== Hgs Hepatocyte growth factor-regulated tyrosine kinase substrate, Mus musculus (entries 1 to 179 of 359) ==

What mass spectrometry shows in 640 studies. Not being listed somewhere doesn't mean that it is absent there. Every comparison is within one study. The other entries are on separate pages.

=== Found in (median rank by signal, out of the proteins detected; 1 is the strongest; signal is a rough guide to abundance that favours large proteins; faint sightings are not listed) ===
- cortical astrocytes: rank 290 of 6500 (1 study)
- frontal cortex: rank 480 of 5400 (2 studies, 240 to 730)
- Th17 cells: rank 680 of 6000 (1 study)
- liver sinusoidal endothelial cells: rank 720 of 6500 (1 study)
- B16 cells: rank 680 of 5600 (1 study)
- thalamus: rank 860 of 8800 (1 study)
- embryo head: rank 900 of 7400 (1 study)
- MH22a cells: rank 900 of 6300 (1 study)
- ML-1 cells: rank 960 of 7000 (1 study)
- primary neurons: rank 1100 of 9200 (1 study)
- prefrontal cortex: rank 880 of 5600 (4 studies, 460 to 1000)
- cultured hippocampal neurons: rank 800 of 4400 (1 study)
- N9 microglia: rank 990 of 6300 (1 study)
- NSC-34 cells: rank 1000 of 6300 (1 study)
- forebrain: rank 1100 of 7600 (1 study)
- lung fibroblasts: rank 1100 of 7100 (1 study)
- B16-F10 cells: rank 1200 of 7400 (1 study)
- podocytes: rank 1000 of 5500 (2 studies, 780 to 1300)
- small cell lung cancer cells: rank 1100 of 5700 (1 study)
- spermatocytes: rank 1200 of 7000 (1 study)
- peripheral nerve: rank 770 of 2900 (1 study)
- intestinal epithelial cells: rank 1200 of 7300 (1 study)
- colon epithelium (Mus musculus with Citrobacter rodentium): rank 1100 of 6300 (1 study)
- pancreatic cancer cells: rank 1200 of 7100 (1 study)
- hippocampal neurons: rank 1200 of 7300 (2 studies, 1100 to 1400)
- cortico-hippocampal neurons: rank 910 of 3800 (1 study)
- intestine: rank 1300 of 7600 (3 studies, 940 to 1700)
- skin fibroblasts: rank 1100 of 5400 (1 study)
- cerebral cortex: rank 1100 of 4800 (14 studies, middle half 900 to 1500)
- E0771 cells: rank 1200 of 6000 (1 study)
- embryonic cerebral cortex: rank 1200 of 6200 (2 studies, 880 to 1600)
- glomeruli: rank 1500 of 9700 (1 study)
- striatum: rank 1200 of 5700 (7 studies, 740 to 1400)
- immortalized macrophages: rank 1100 of 4900 (1 study)
- intestinal crypts: rank 1000 of 4100 (1 study)
- olfactory bulb: rank 980 of 3600 (3 studies, 800 to 1200)
- neural retina: rank 1300 of 6200 (2 studies)
- preosteoclasts: rank 1200 of 5600 (1 study)
- kidney glomerulus: rank 1600 of 8800 (1 study)
- midbrain: rank 1200 of 5100 (1 study)
- dorsal root ganglion: rank 1500 of 7900 (3 studies, 1300 to 1600)
- hepatoma cells: rank 1600 of 8600 (1 study)
- posterior presomitic mesoderm: rank 1500 of 7400 (1 study)
- reprogrammed hepatocytes: rank 1100 of 3800 (1 study)
- gonadal white adipocytes: rank 1500 of 7600 (1 study)
- ventral tegmental area: rank 1000 of 3200 (1 study)
- mini-oocytes: rank 1400 of 6000 (1 study)
- cultured microglia: rank 1500 of 7000 (1 study)
- KPK cells: rank 1100 of 3700 (1 study)
- somites: rank 1500 of 7500 (1 study)
- iKras PDAC cells: rank 1300 of 5100 (1 study)
- mIMCD-3 cells: rank 1300 of 5100 (2 studies, 1100 to 1500)
- reticulocytes: rank 810 of 2000 (1 study)
- LLC cells: rank 1300 of 5500 (1 study)
- KP-1 cells: rank 1100 of 3600 (1 study)
- sciatic nerve: rank 1300 of 5500 (6 studies, 940 to 1700)
- pancreatic epithelial cells: rank 1300 of 5400 (1 study)
- hippocampus: rank 1200 of 4300 (42 studies, middle half 890 to 1400)
- cortical neurons: rank 1300 of 5200 (8 studies, middle half 1200 to 1500)
- brain: rank 1200 of 4400 (44 studies, middle half 900 to 1400)
- fibroblasts: rank 1500 of 6400 (2 studies, 1000 to 2000)
- blastocyst: rank 1200 of 4400 (3 studies, 660 to 1400)
- cerebellum: rank 1100 of 3600 (11 studies, middle half 900 to 1600)
- tenocytes: rank 1500 of 6200 (1 study)
- right ventricle: rank 1300 of 5000 (2 studies, 750 to 1900)
- anterior presomitic mesoderm: rank 1600 of 7500 (1 study)
- Pfa1 cells: rank 1200 of 4100 (1 study)
- cortical neurons (Mus musculus with West Nile virus): rank 1300 of 4800 (1 study)
- hepatocytes: rank 1500 of 6600 (3 studies, 1100 to 2400)
- cortex: rank 1200 of 4200 (3 studies, 830 to 1500)
- Neuro-2a cells: rank 1600 of 6900 (3 studies, 1600 to 2600)
- gastric epithelial cells: rank 1300 of 4400 (1 study)
- blood basophils: rank 1200 of 3700 (1 study)
- C2C12 cells: rank 1500 of 6100 (2 studies, 780 to 2200)
- pancreatic cancer organoids: rank 1400 of 5100 (1 study)
- bone marrow-derived macrophages: rank 1500 of 5600 (10 studies, middle half 1400 to 1600)
- MEF cells: rank 1400 of 5100 (1 study)
- mast cells: rank 1600 of 6600 (1 study)
- mammary tumor cells: rank 1000 of 2700 (1 study)
- alveolar type 2 cells: rank 1200 of 3700 (1 study)
- retina: rank 1200 of 3800 (14 studies, middle half 980 to 1400)
- lymph node T cells: rank 1700 of 7000 (1 study)
- MPC3 cells: rank 1000 of 2500 (1 study)
- stomach: rank 1800 of 7700 (3 studies, 1800 to 1900)
- sublingual gland: rank 1300 of 3900 (1 study)
- bEnd.3 cells: rank 1500 of 5300 (2 studies, 1200 to 1800)
- thoracic aorta: rank 1800 of 7900 (1 study)
- embryonic fibroblasts: rank 1500 of 5000 (25 studies, middle half 1100 to 1900)
- cortical thymic epithelial cells: rank 1100 of 2900 (1 study)
- pericytes: rank 1500 of 5000 (1 study)
- IMG microglial cells: rank 1800 of 7700 (2 studies, 1600 to 2100)
- morula: rank 1400 of 4300 (2 studies, 990 to 1700)
- AML12 cells: rank 1300 of 4100 (3 studies, 1100 to 1700)
- visceral adipose tissue: rank 1700 of 6300 (2 studies, 1200 to 2100)
- NCU10K cells: rank 1300 of 3600 (1 study)
- head: rank 1600 of 5800 (1 study)
- neocortex: rank 1500 of 5100 (1 study)
- diaphragm: rank 1700 of 6100 (1 study)
- cortical projection neurons: rank 810 of 1400 (1 study)
- immortalized bone marrow-derived macrophages: rank 1400 of 4400 (5 studies, 1100 to 2700)
- lung: rank 1600 of 5400 (20 studies, middle half 1400 to 1700)
- primary hepatocytes: rank 1500 of 4900 (2 studies, 1300 to 1700)
- hypothalamus: rank 1400 of 3900 (9 studies, middle half 1200 to 1400)
- C2C12 myotubes: rank 1300 of 3700 (4 studies, 410 to 1700)
- thymus: rank 1900 of 7800 (3 studies, 1500 to 2100)
- colon epithelial cells: rank 1600 of 5800 (4 studies, 1100 to 1800)
- subcutaneous adipose tissue: rank 1700 of 6200 (2 studies, 1400 to 2000)
- neural progenitor cells: rank 1500 of 4600 (2 studies, 1300 to 1700)
- NIH-3T3 cells: rank 1600 of 5300 (6 studies, 1400 to 2000)
- kidney tubules: rank 1700 of 6100 (2 studies)
- nucleus accumbens: rank 950 of 1900 (3 studies, 950 to 1200)
- calvarial osteoblasts: rank 1500 of 4800 (1 study)
- submandibular gland: rank 1400 of 3900 (1 study)
- skin: rank 1700 of 5500 (2 studies, 1600 to 1700)
- distal colon: rank 1700 of 6000 (1 study)
- spinal cord: rank 1300 of 3400 (4 studies, 960 to 1600)
- pancreatic islets: rank 1900 of 7200 (4 studies, 1500 to 2300)
- MIN6 cells: rank 1700 of 5600 (2 studies, 1300 to 2100)
- AML cells: rank 1700 of 5600 (1 study)
- aorta: rank 1500 of 4400 (3 studies, 920 to 1700)
- ovary: rank 1900 of 6900 (2 studies, 1700 to 2100)
- naive CD4+ T cells: rank 1500 of 4200 (2 studies, 1100 to 1900)
- dentate gyrus: rank 1400 of 3800 (2 studies, 1300 to 1600)
- large intestine: rank 2000 of 7300 (1 study)
- kidney medullary cells: rank 1500 of 4200 (1 study)
- Paneth cells (Mus musculus with Salmonella enterica): rank 1600 of 4600 (1 study)
- epididymal white adipose tissue: rank 1600 of 4800 (5 studies, 1000 to 1800)
- spermatogonia: rank 1800 of 5900 (2 studies, 1700 to 1900)
- cecum: rank 1500 of 4200 (1 study)
- paw skin: rank 2000 of 6900 (2 studies, 1600 to 2300)
- Paneth cells: rank 1600 of 4600 (1 study)
- left ventricle: rank 1700 of 4900 (3 studies, 840 to 2500)
- renal proximal tubule cells: rank 1100 of 2000 (1 study)
- lens fiber cells: rank 1200 of 2300 (1 study)
- pancreas: rank 2100 of 7400 (2 studies, 1900 to 2300)
- BV-2 cells: rank 1900 of 6000 (5 studies, 1300 to 3000)
- spinal cord stem cell cultures: rank 1700 of 4900 (1 study)
- jejunum: rank 2000 of 6700 (2 studies, 1900 to 2100)
- glomerular endothelial cells: rank 1500 of 4000 (1 study)
- corpus callosum: rank 1700 of 5100 (2 studies, 1600 to 1900)
- CGR8 cells: rank 1900 of 6000 (1 study)
- blood progenitor cells: rank 2200 of 8300 (1 study)
- proximal colon: rank 1900 of 5900 (1 study)
- colon: rank 1900 of 6100 (6 studies, 1500 to 4300)
- liver endothelial cells: rank 1600 of 4100 (1 study)
- late 2-cell embryo: rank 1800 of 5200 (2 studies, 1200 to 2300)
- glomerulus: rank 1800 of 5100 (4 studies, 800 to 2100)
- spinal cord macrophages: rank 2300 of 8400 (1 study)
- B cells: rank 2100 of 6800 (2 studies)
- gonadal adipose tissue: rank 2000 of 6400 (1 study)
- intestinal organoids: rank 1700 of 4600 (3 studies, 1600 to 3500)
- spinal cord neural stem cells: rank 1900 of 5400 (1 study)
- small intestine epithelium: rank 1700 of 4200 (2 studies, 1400 to 1900)
- lung tumor: rank 1800 of 5000 (2 studies, 1600 to 2000)
- primary myoblasts: rank 1800 of 5000 (2 studies, 1400 to 2200)
- mesangial cells: rank 1500 of 3500 (1 study)
- 3T3-L1 adipocytes: rank 1400 of 3000 (1 study)
- subcutaneous white adipose tissue: rank 2000 of 6100 (3 studies, 1300 to 2200)
- GT1-7 cells: rank 1600 of 3700 (1 study)
- colon (Mus musculus with Citrobacter rodentium): rank 1800 of 4700 (1 study)
- muscle: rank 1500 of 3500 (2 studies, 1200 to 1900)
- kidney: rank 1900 of 5200 (21 studies, middle half 1800 to 2000)
- Hoxb8-derived macrophages: rank 1700 of 4300 (1 study)
- microglia: rank 2000 of 6100 (8 studies, middle half 1800 to 2700)
- astrocytes: rank 2200 of 6800 (2 studies, 2100 to 2200)
- cardiac outflow tract: rank 2100 of 6200 (1 study)
- late 1-cell embryo: rank 1900 of 5200 (2 studies, 1400 to 2400)
- bone marrow neutrophils: rank 1700 of 4000 (3 studies, 1400 to 1900)
- ileum: rank 2100 of 6100 (1 study)
- MII oocytes: rank 1900 of 5200 (2 studies, 1400 to 2400)
- lens: rank 1500 of 3100 (2 studies)
- neural stem cells: rank 1600 of 3600 (4 studies, 970 to 2000)
- cortical cultures: rank 1400 of 2700 (2 studies, 610 to 2100)
- Purkinje cells: rank 1400 of 2600 (1 study)
- CLU177 cells: rank 1700 of 4100 (1 study)
- LM3 cells: rank 2000 of 5800 (1 study)
- MutuDC cells: rank 2100 of 6400 (1 study)
- embryo: rank 2000 of 5400 (2 studies, 1900 to 2100)
- forebrain excitatory neurons: rank 1800 of 4700 (1 study)